# EIF4ENIF1, Eukaryotic translation initiation factor 4E transporter, Homo sapiens (entries 1 to 224 of 449)

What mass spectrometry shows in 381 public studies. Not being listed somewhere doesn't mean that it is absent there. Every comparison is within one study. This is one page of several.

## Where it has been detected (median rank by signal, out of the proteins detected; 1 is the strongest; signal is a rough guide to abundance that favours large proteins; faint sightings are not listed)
- oocytes	#300 of 1900 (1 study)
- RC-K8 cells	#870 of 7800 (1 study)
- germinal vesicle oocytes	#840 of 6000 (1 study)
- embryoid bodies	#1300 of 7200 (1 study)
- iPSC-derived retinal pigment epithelium	#1500 of 7600 (1 study)
- cancer cell lines	#1700 of 7300 (1 study)
- iPSC-derived neuronal cells	#1800 of 7600 (1 study)
- 2-cell embryo	#1700 of 6100 (1 study)
- D283 Med cells	#2200 of 9600 (1 study)
- NALM-6 cells	#2200 of 8100 (1 study)
- JJN-3 cells	#2200 of 8400 (1 study)
- Mast97 cells	#2300 of 8700 (1 study)
- KBM-7 cells	#2200 of 7500 (1 study)
- hTERT RPE-1 cells	#2300 of 7800 (2 studies, 1400 to 3100)
- HFFF2 cells (Homo sapiens with Human betaherpesvirus 5)	#2100 of 6800 (1 study)
- MAST109 cells	#2400 of 8700 (1 study)
- SNU-C5 cells (Homo sapiens with Escherichia coli)	#2500 of 9100 (1 study)
- iPSC-derived neural cells	#2400 of 8300 (1 study)
- SNU-C5 cells	#2400 of 8000 (1 study)
- 1321N1 cells	#2900 of 11000 (1 study)
- COR-L24 cells	#2600 of 8500 (1 study)
- Kasumi-1 cells	#1800 of 4200 (1 study)
- Flp-In T-REx 293 cells	#2600 of 8300 (1 study)
- BT-20 cells	#2600 of 8100 (1 study)
- 1BR3-hTERT cells	#2500 of 7400 (1 study)
- GSC456 glioblastoma stem cells	#2400 of 7000 (1 study)
- HFFF-TERT fibroblasts (Homo sapiens with Human betaherpesvirus 5)	#2600 of 7800 (1 study)
- KCNR cells	#2700 of 8700 (1 study)
- Ramos cells	#2500 of 6700 (2 studies, 1500 to 3500)
- MM.1S cells	#2600 of 6800 (5 studies, 1800 to 3400)
- renal proximal tubular epithelial cells (Homo sapiens with BK polyomavirus)	#2800 of 7500 (1 study)
- cultured breast cell line	#2700 of 6900 (1 study)
- NCI-H929 cells	#2900 of 8500 (1 study)
- renal proximal tubular epithelial cells	#2800 of 7500 (1 study)
- Ishikawa cells	#2700 of 6800 (1 study)
- lentoid bodies	#3100 of 8700 (1 study)
- SK-MEL-28 cells	#3500 of 11000 (1 study)
- Hs 578T cells	#2500 of 5500 (1 study)
- U937 cells	#2800 of 6800 (2 studies, 2400 to 3200)
- HFFF2 cells	#2800 of 6700 (1 study)
- urothelial cells	#3000 of 7500 (1 study)
- embryonic stem cells	#3300 of 9000 (3 studies, 2600 to 4800)
- MIA PaCa-2 cells	#2900 of 7000 (3 studies, 2700 to 5800)
- foreskin fibroblasts	#3000 of 7200 (1 study)
- urothelial cells (Homo sapiens with BK polyomavirus)	#3100 of 7500 (1 study)
- LNCaP AI cells	#2900 of 6700 (1 study)
- OCI-AML2 cells	#1900 of 2700 (1 study)
- head and neck squamous cell carcinoma tumor	#3400 of 9200 (1 study)
- AML cells	#2900 of 6600 (1 study)
- OCI-Ly1 cells	#3200 of 7900 (1 study)
- MRC-5 cells (Homo sapiens with Simian adenovirus Y25 with Severe acute respiratory syndrome coronavirus 2)	#2800 of 5900 (1 study)
- MEL202 R625G-DEG cells	#3200 of 7900 (1 study)
- RKO cells	#3100 of 7000 (5 studies, 1000 to 4800)
- NCI-H1568 cells	#3100 of 7200 (1 study)
- Hep3B2.1-7 cells	#3000 of 6600 (1 study)
- MCF7 and T47D cells	#3300 of 7400 (1 study)
- MRC-5 cells	#2900 of 5900 (1 study)
- cortical organoids	#3000 of 6100 (1 study)
- LS180 cells	#4000 of 11000 (1 study)
- RCC4 cells	#3100 of 6300 (1 study)
- Ewing sarcoma cells	#3300 of 7300 (1 study)
- A2780 cells	#3300 of 7300 (3 studies, 3200 to 4900)
- Merkel cell carcinoma xenograft tumor (Homo sapiens with Mus musculus)	#4000 of 11000 (1 study)
- VCaP cells	#3300 of 7100 (1 study)
- neural progenitor cells	#3400 of 7500 (2 studies, 3400 to 3500)
- TIG-3 cells	#3300 of 6700 (1 study)
- 293T cells (Homo sapiens with Severe acute respiratory syndrome coronavirus 2)	#3500 of 7600 (1 study)
- mesenchymal stem cells	#3300 of 6900 (2 studies, 2900 to 3700)
- 293T cells	#3500 of 7600 (1 study)
- ovarian clear cell carcinoma cells	#3100 of 6100 (1 study)
- HEK293T cells	#3400 of 7000 (22 studies, middle half 2800 to 3700)
- SH-SY5Y cells	#3700 of 8400 (9 studies, middle half 3000 to 4800)
- kidney tubular epithelial cells	#3900 of 9200 (1 study)
- SK-OV-3 cells	#2500 of 3900 (1 study)
- SET-2 cells	#3100 of 5900 (1 study)
- SEM cells	#3700 of 8100 (1 study)
- induced neurons	#3600 of 7600 (3 studies, 2400 to 4500)
- CD34+ hematopoietic stem/progenitor cells	#3400 of 7000 (1 study)
- AC16 cells (Homo sapiens with Severe acute respiratory syndrome coronavirus 2)	#2700 of 4400 (1 study)
- HaCaT cells (Homo sapiens with Human alphaherpesvirus 1)	#3100 of 5800 (1 study)
- iPSC-derived cardiomyocytes	#3400 of 6500 (3 studies, 3400 to 4400)
- prostate cancer cells	#4100 of 9600 (1 study)
- 22Rv1 cells	#3300 of 6100 (2 studies, 2900 to 3700)
- A549 cells (Homo sapiens with Simian adenovirus Y25 with Severe acute respiratory syndrome coronavirus 2)	#3400 of 6400 (1 study)
- HFFF-TERT fibroblasts (Homo sapiens with Vaccinia virus)	#3500 of 6900 (2 studies, 3100 to 4000)
- SKOV3-IP1 cells	#3400 of 6300 (1 study)
- HFFF-TERT fibroblasts	#3500 of 6900 (2 studies, 3000 to 4000)
- fibroblasts (Homo sapiens with Murine respirovirus)	#3600 of 7300 (1 study)
- prefrontal cortex	#3900 of 8500 (1 study)
- colorectal cancer organoids	#3400 of 6300 (2 studies, 3200 to 3500)
- hESC-derived organoids	#3600 of 7200 (1 study)
- SW1990 cells	#3600 of 7000 (1 study)
- LP-1 cells	#3900 of 8100 (1 study)
- fibroblasts	#3700 of 7300 (1 study)
- NCI-H1975 cells	#3800 of 7900 (1 study)
- cholangiocytes	#3700 of 7500 (1 study)
- NB1 cells	#4000 of 8300 (2 studies, 3100 to 4800)
- MCF-7 cells	#3700 of 7300 (14 studies, middle half 3200 to 4100)
- MOLT-4 cells	#3300 of 5600 (2 studies, 2800 to 3800)
- BT-549 cells	#3700 of 7200 (2 studies, 3700 to 3800)
- neural stem cells	#4000 of 8400 (2 studies, 3200 to 4900)
- fibroblasts (Homo sapiens with human cytomegalovirus)	#3600 of 6600 (1 study)
- induced pluripotent stem cells	#3900 of 7800 (11 studies, middle half 3600 to 4600)
- T47D cells	#3500 of 6200 (2 studies, 3200 to 3900)
- IGROV1 cells	#3200 of 5200 (1 study)
- SCC13 cells	#2900 of 4400 (1 study)
- HEK293 cells	#3800 of 7100 (27 studies, middle half 2900 to 4200)
- U1 cells (Homo sapiens with Human immunodeficiency virus 1)	#3600 of 6400 (1 study)
- lymphoma cell lines	#4300 of 9100 (1 study)
- MDA-MB-468 cells	#3700 of 6700 (3 studies, 3600 to 3800)
- iPSC-derived astrocytes (Homo sapiens with JC polyomavirus)	#3900 of 7600 (1 study)
- BT-474 cells	#4000 of 7700 (2 studies, 3300 to 4600)
- A549 cells (Homo sapiens with Influenza A virus)	#4200 of 8800 (2 studies, 3400 to 5100)
- T2 cells	#3100 of 4700 (1 study)
- NCI-H2030 cells	#4000 of 7900 (1 study)
- SNU-423 cells	#3700 of 6600 (1 study)
- Huh7 cells (Homo sapiens with Severe acute respiratory syndrome coronavirus 2)	#4000 of 7600 (1 study)
- tumor	#3600 of 6200 (1 study)
- K562 cells	#3900 of 7200 (10 studies, middle half 2900 to 4800)
- articular chondrocytes	#3900 of 7200 (1 study)
- QBI-293 cells	#3800 of 7000 (1 study)
- HaCaT cells	#4200 of 8400 (3 studies, 3100 to 6200)
- aortic smooth muscle cells	#3300 of 5300 (1 study)
- HCT116 cells	#3800 of 6700 (13 studies, middle half 3400 to 4100)
- OVCAR-8 cells	#3700 of 6300 (2 studies, 3500 to 3900)
- THP-1 cells	#3600 of 6200 (6 studies, 2400 to 4100)
- SUM159PT cells	#3700 of 6400 (3 studies, 2800 to 3900)
- DAOY cells	#3900 of 7000 (1 study)
- HMC3 cells	#4200 of 8100 (2 studies, 3900 to 4500)
- HPAC cells	#3700 of 6100 (1 study)
- iPSC-derived cortical neurons	#3200 of 4600 (1 study)
- cerebral organoids	#4000 of 7200 (4 studies, 3000 to 4600)
- pericytes (Homo sapiens with Severe acute respiratory syndrome coronavirus 2)	#3800 of 6500 (1 study)
- CD8+ CAR-T cells	#3800 of 6400 (1 study)
- dermal fibroblasts	#3600 of 5900 (3 studies, 2400 to 5800)
- A549-ACE2 cells (Homo sapiens with Severe acute respiratory syndrome coronavirus 2)	#3800 of 6300 (1 study)
- Huh7 cells	#4300 of 7900 (6 studies, 3700 to 5200)
- pericytes (Homo sapiens with Human immunodeficiency virus 1 with Severe acute respiratory syndrome coronavirus 2)	#3900 of 6500 (1 study)
- Flp-In 293 cells	#4200 of 7700 (1 study)
- HT-1080 cells	#4600 of 8900 (1 study)
- AC16 cells	#3900 of 6500 (2 studies, 3600 to 4200)
- colon cancer cells	#3800 of 6100 (1 study)
- KG-1 cells	#3800 of 6000 (1 study)
- Huh7 cells (Homo sapiens with MERS coronavirus)	#4000 of 6900 (1 study)
- JHOC-5 cells	#4000 of 6900 (2 studies, 3500 to 4500)
- SK-MEL-147 cells	#4400 of 8000 (1 study)
- SK-N-BE(2) cells	#4000 of 6800 (2 studies, 3600 to 4500)
- medulloblastoma	#4300 of 7700 (2 studies, 4100 to 4500)
- Caco-2 cells	#4200 of 7100 (2 studies, 3400 to 4900)
- OPM-2 cells	#4500 of 8100 (1 study)
- neurons	#3800 of 5800 (1 study)
- SD-1 cells	#3800 of 5700 (1 study)
- Jurkat cells	#4300 of 7500 (7 studies, 2900 to 4900)
- A549 cells	#4300 of 7500 (11 studies, middle half 3500 to 5100)
- pluripotent stem cells	#3800 of 5600 (1 study)
- iPSC-derived neurons	#4300 of 7500 (4 studies, 4000 to 4500)
- ARPE-19 cells	#4500 of 8300 (1 study)
- prostate cancer organoids	#4200 of 7100 (1 study)
- A-498 cells	#4300 of 7400 (1 study)
- T24 cells	#4400 of 7700 (2 studies, 3500 to 5300)
- medulloblastoma tumor	#4600 of 8300 (1 study)
- blastocyst	#3800 of 5800 (1 study)
- U2OS cells	#4400 of 7600 (7 studies, 2900 to 5500)
- DKFZ-BT40 cells	#3800 of 5600 (1 study)
- BLM cells	#4400 of 7700 (1 study)
- HMy2.C1R cells	#4400 of 7700 (1 study)
- osteosarcoma cells	#4300 of 7100 (1 study)
- giant cell tumor of bone cells	#4300 of 7000 (1 study)
- A375 cells	#4500 of 8000 (3 studies, 4200 to 5300)
- LPS141 cells	#4700 of 8200 (1 study)
- melanoma cells	#4400 of 7400 (1 study)
- TEX cells	#4200 of 6800 (1 study)
- TT cells	#4600 of 8100 (1 study)
- mobilized peripheral blood CD34+ cells	#4700 of 8300 (1 study)
- peripheral blood mononuclear cells	#4000 of 5900 (3 studies, 3000 to 4000)
- NB4 cells	#4000 of 6000 (1 study)
- K029A cells	#4200 of 6600 (1 study)
- bone marrow mesenchymal stem cells	#4400 of 7100 (1 study)
- HFFF-TERT fibroblasts (Homo sapiens with human cytomegalovirus)	#4400 of 7300 (1 study)
- iPSC-derived cardiac cells	#4300 of 6800 (1 study)
- LNCaP cells	#4500 of 7600 (2 studies, 3800 to 5300)
- EBC-1 cells	#4400 of 7100 (1 study)
- SW620 cells	#4400 of 7200 (1 study)
- PANC-1 cells	#4700 of 7800 (3 studies, 3100 to 5000)
- synovial membrane	#4400 of 7000 (1 study)
- T-ALL cells	#4600 of 7500 (1 study)
- cervical squamous cell carcinoma cells	#4200 of 6300 (1 study)
- glioblastoma cells	#4900 of 8700 (2 studies, 3800 to 6100)
- pericytes	#4300 of 6500 (1 study)
- EOL-1 cells	#4100 of 5900 (1 study)
- dermal microvascular endothelial cells	#4400 of 6700 (2 studies, 4300 to 4400)
- HAP1 cells	#4500 of 7200 (8 studies, middle half 2900 to 4800)
- mammary xenograft tumor (Homo sapiens with Mus musculus)	#4800 of 8100 (1 study)
- LM2 cells	#4600 of 7400 (1 study)
- AsPC-1 cells	#4400 of 6700 (1 study)
- LX-2 cells	#4600 of 7300 (2 studies, 4500 to 4800)
- iPSC-derived microglia	#4400 of 6500 (1 study)
- GP2d cells	#4300 of 6200 (1 study)
- BE(2)-C cells	#4700 of 7400 (1 study)
- iPSC-derived dopaminergic neurons	#5100 of 8800 (1 study)
- valve interstitial cells	#4800 of 7600 (1 study)
- MCF10A cells	#4800 of 7500 (2 studies, 3900 to 5700)
- osteoblasts	#4700 of 7100 (1 study)
- T-REx-293 cells	#5300 of 8900 (1 study)
- trophectoderm-like cells	#5200 of 8600 (1 study)
- A431 cells	#5000 of 8000 (2 studies, 4900 to 5000)
- leukemic stem/progenitor cells	#4900 of 7800 (1 study)
- organotypic epidermis	#4600 of 6700 (1 study)
- HepG2 cells	#5000 of 8000 (6 studies, 1900 to 6300)
- MDA-MB-231 cells	#4900 of 7700 (5 studies, 3100 to 6400)
- HUVEC	#5200 of 8500 (3 studies, 3900 to 5900)
- MV4-11 cells	#4900 of 7400 (3 studies, 2400 to 4900)
- fibroblasts (Homo sapiens with Human betaherpesvirus 5)	#4700 of 6900 (1 study)
- lung	#5600 of 9800 (2 studies, 5400 to 5900)
- Calu-3 cells (Homo sapiens with Severe acute respiratory syndrome coronavirus 2)	#4900 of 7400 (3 studies, 3600 to 5100)
- Caco-2 cells (Homo sapiens with Severe acute respiratory syndrome coronavirus 2)	#5000 of 7400 (1 study)
- HEK293 Flp-In cells	#5300 of 8400 (1 study)
- Calu-3 cells	#5000 of 7400 (2 studies, 4800 to 5100)
- SaOS-2 cells	#4900 of 7000 (1 study)
- cultured cancer cells	#5300 of 8300 (1 study)
- gastric cancer cell lines	#5100 of 7500 (1 study)
- CD4+ T cells	#5200 of 7700 (2 studies, 5100 to 5200)
- SW480 cells	#5300 of 7900 (5 studies, 2200 to 6400)
- THP-1 macrophages (Homo sapiens with Vaccinia virus)	#5000 of 7200 (1 study)